Lipid changes in the mouse infarct region 3 days after myocardial ischemia/reperfusion

Left ventricular infarct tissue from mice 3 days after temporary coronary artery ligation and reperfusion is compared with left ventricle from sham-operated mice. By this stage dead cardiomyocytes are being cleared by macrophages and other inflammatory cells. Lipids were quantified by targeted LC-MS/MS.

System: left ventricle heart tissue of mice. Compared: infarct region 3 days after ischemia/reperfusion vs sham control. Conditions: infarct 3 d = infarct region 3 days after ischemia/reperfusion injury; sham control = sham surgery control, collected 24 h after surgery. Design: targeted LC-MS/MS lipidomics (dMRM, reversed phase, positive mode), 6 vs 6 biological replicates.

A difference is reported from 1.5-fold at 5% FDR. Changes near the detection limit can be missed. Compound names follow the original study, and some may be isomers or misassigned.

Of 230 compounds compared, 65 were higher and 39 lower in “infarct 3 d” than in “sham control”.

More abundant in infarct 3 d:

| Compound | Fold | Replicates agreeing |
| --- | --- | --- |
| CE 20:2 | 500x | 6/6 |
| CE 24:4 | 86x | 6/6 |
| CE 24:5 | 60x | 6/6 |
| CE 22:4 | 59x | 6/6 |
| CE 22:5 | 24x | 6/6 |
| HexCer 18:1;O2/16:0 | 18x | 6/6 |
| HexCer 18:1;O2/24:1 | 16x | 6/6 |
| CE 20:3 | 13x | 6/6 |
| HexCer 18:1;O2/24:0 | 11x | 6/6 |
| LPC O-18:1 | 9.8x | 6/6 |
| PS 34:2 | 8.1x | 6/6 |
| CE 20:5 | 7.4x | 6/6 |
| HexCer 18:1;O2/22:0 | 6.9x | 6/6 |
| CE 22:6 | 6.4x | 6/6 |
| PS 34:1 | 5.7x | 6/6 |
| SM 42:3 | 4.5x | 6/6 |
| SM 34:2 | 4.4x | 6/6 |
| CE 20:4 | 4.3x | 6/6 |
| Hex2Cer 18:1;O2/24:1 | 4.1x | 6/6 |
| LPC O-16:0 | 3.8x | 6/6 |
| LPC O-18:0 | 3.3x | 6/6 |
| Hex2Cer 18:1;O2/24:0 | 3.2x | 6/6 |
| PC 29:0 | 3.2x | 6/6 |
| PC 30:0 | 3.1x | 6/6 |
| GM3 18:1;O2/16:0 | 2.9x | 6/6 |
| SM 42:2 | 2.8x | 6/6 |
| PC 33:1 or PC O-34:1 | 2.7x | 6/6 |
| PC P-30:0 | 2.7x | 6/6 |
| Cer 18:0;O2/24:1 | 2.6x | 6/6 |
| SM 32:2 | 2.6x | 6/6 |
| Cer 18:2;O2/24:1 | 2.5x | 6/6 |
| PC 32:1 | 2.5x | 6/6 |
| PE 32:1 | 2.4x | 6/6 |
| LPC 14:0 | 2.4x | 6/6 |
| Cer 18:1;O2/24:1 | 2.3x | 6/6 |
| LPC O-22:0 | 2.3x | 6/6 |
| LPC O-20:0 | 2.3x | 6/6 |
| SM 34:0 | 2.3x | 6/6 |
| HexCer 18:1;O2/20:0 | 2.2x | 6/6 |
| DG 18:0_20:4 | 2.1x | 6/6 |
| PC 32:2 | 2.1x | 6/6 |
| Cer 18:1;O2/24:0 | 2x | 6/6 |
| DG 16:0_20:4 | 2x | 6/6 |
| PC 33:0 | 1.9x | 6/6 |
| PC 32:3 | 1.9x | 6/6 |
| Cer 18:0;O2/24:0 | 1.9x | 6/6 |
| PI 36:5 | 1.9x | 6/6 |
| SM 42:1 | 1.9x | 6/6 |
| LPC 24:0 | 1.9x | 6/6 |
| PC 39:5 or PC O-40:5 | 1.8x | 6/6 |
| PC 34:0 | 1.8x | 6/6 |
| LPC 16:1 | 1.8x | 6/6 |
| PC 39:8 or PC O-40:8 or PC P-40:7 | 1.8x | 6/6 |
| LPC 17:0 | 1.7x | 6/6 |
| LPC 19:0 | 1.7x | 6/6 |
| PS 38:6 | 1.7x | 6/6 |
| Sphingosine 18:2;O2 | 1.7x | 6/6 |
| PC 31:0 or PC O-32:0 | 1.7x | 6/6 |
| LPC 20:2 | 1.6x | 6/6 |
| LPC 18:0 | 1.6x | 6/6 |
| PS 36:2 | 1.6x | 6/6 |
| LPC 22:0 | 1.6x | 6/6 |
| PC 34:4 | 1.6x | 6/6 |
| PE O-34:1 | 1.6x | 6/6 |
| PE P-36:1 | 1.5x | 6/6 |

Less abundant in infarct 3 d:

| Name | Fold | Replicates agreeing |
| --- | --- | --- |
| DG 18:2_20:3 | 4.1x | 6/6 |
| DG 18:1_20:0 | 3.3x | 6/6 |
| DG 18:2_18:2 | 3.3x | 6/6 |
| PE 40:7 | 3.3x | 6/6 |
| PE 36:4 | 3x | 6/6 |
| DG 18:1_18:3 | 2.8x | 6/6 |
| PC 33:3 or PC O-34:3 or PC P-34:2 | 2.7x | 6/6 |
| DG 18:1_20:3 | 2.7x | 6/6 |
| PC 40:6 | 2.6x | 6/6 |
| PC 40:8 | 2.5x | 6/6 |
| Cer 18:1;O2/20:0 | 2.4x | 6/6 |
| PC 40:7 | 2.4x | 5/6 |
| DG 18:1_18:2 | 2.3x | 6/6 |
| PS 40:6 | 2.1x | 5/6 |
| PC 40:5 | 2.1x | 6/6 |
| LPC 22:6 | 2.1x | 6/6 |
| PE 38:5 | 2x | 5/6 |
| DG 18:2_20:4 | 2x | 6/6 |
| LPC 22:5 | 1.9x | 6/6 |
| PC 38:6 | 1.9x | 5/6 |
| PC 38:4 | 1.9x | 5/6 |
| PE 38:4 | 1.9x | 6/6 |
| PE 36:5 | 1.9x | 6/6 |
| Cer 18:2;O2/22:0 | 1.9x | 6/6 |
| PC 38:5 | 1.8x | 5/6 |
| SM 38:2 | 1.8x | 5/6 |
| LPE 22:6 | 1.8x | 6/6 |
| PE O-40:6 or PE P-40:5 | 1.8x | 6/6 |
| DG 18:1_18:1 | 1.8x | 6/6 |
| PC O-36:5 or PC P-36:4 | 1.8x | 6/6 |
| Cer 18:1;O2/22:0 | 1.8x | 6/6 |
| PC 37:6 or PC P-38:5 | 1.7x | 5/6 |
| LPI 18:2 | 1.7x | 6/6 |
| DG 16:0_22:5 | 1.7x | 5/6 |
| PC 36:4 | 1.7x | 5/6 |
| PC 39:6 or PC O-40:6 | 1.7x | 5/6 |
| LPC P-16:0 | 1.6x | 6/6 |
| LPE 18:2 | 1.5x | 6/6 |
| DG 16:0_22:6 | 1.5x | 6/6 |

Cholesteryl esters rise most steeply, together with hexosylceramides and ether-linked lysophosphatidylcholines, consistent with lipid-laden macrophages in the healing infarct. Phosphatidylcholines and phosphatidylethanolamines carrying docosahexaenoic and other polyunsaturated chains fall, as do several diacylglycerols, reflecting the loss of cardiomyocyte membranes. Much of the change therefore reflects a shift in which cells make up the tissue.